## Danio rerio cops5 (COP9 signalosome complex subunit 5) [Q6PC30]

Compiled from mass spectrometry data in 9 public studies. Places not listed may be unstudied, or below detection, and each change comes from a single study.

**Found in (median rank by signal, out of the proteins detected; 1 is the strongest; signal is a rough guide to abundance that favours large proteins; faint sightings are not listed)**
- sperm [rank 820 of 4700 (1 study)]
- ventricle [rank 1700 of 5000 (1 study)]
- atrium [rank 1900 of 5300 (1 study)]
- eye [rank 1600 of 2700 (1 study)]
- larva [rank 2400 of 6000 (1 study)]
- embryo [rank 2700 of 5700 (2 studies, 2500 to 2900)]
- larval trunk [rank 2700 of 5700 (1 study)]
- liver [rank 2600 of 5200 (1 study)]
- PAC2 cells [rank 3200 of 6400 (1 study)]